Mus musculus Cdon, Cell adhesion molecule-related/down-regulated by oncogenes

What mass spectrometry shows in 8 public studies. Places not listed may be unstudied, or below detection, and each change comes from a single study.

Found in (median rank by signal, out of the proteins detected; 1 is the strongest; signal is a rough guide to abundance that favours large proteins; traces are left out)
muscle stem cells — rank 1900 of 6900 (1 study)
hepatoma cells — rank 3400 of 8600 (1 study)
podocytes — rank 3500 of 7400 (1 study)
primary myoblasts — rank 2900 of 5000 (2 studies, 2200 to 3600)
skin fibroblasts — rank 3200 of 5400 (1 study)

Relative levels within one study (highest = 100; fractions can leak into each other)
fractions of neural stem cells: nucleus 100, whole 44, cytosol 31

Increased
secreted proteins in concentrated culture supernatant of mouse 9091 pancreatic cancer cells | trametinib plus nintedanib (7 days) vs untreated | 1.7× (n=3)

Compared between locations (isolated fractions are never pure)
mouse neural stem cells | nucleus vs whole cell input | 2.3× higher (n=4)
mouse neural stem cells | nucleus vs cytosol | 3.2× higher (n=4)